== Mitochondrial import inner membrane translocase subunit TIM23 (Gm10273) in Mus musculus ==

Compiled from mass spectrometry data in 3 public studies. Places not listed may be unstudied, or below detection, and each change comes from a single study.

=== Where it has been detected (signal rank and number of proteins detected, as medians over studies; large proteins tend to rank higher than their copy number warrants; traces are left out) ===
lens fiber cells  no. 1400 of 2300 (1 study)
right ventricle  no. 2800 of 5100 (1 study)
left atrium  no. 3000 of 5500 (1 study)
right atrium  no. 3100 of 5500 (1 study)
lineage-negative bone marrow cells  no. 2600 of 4000 (1 study)
left ventricle  no. 3000 of 4900 (1 study)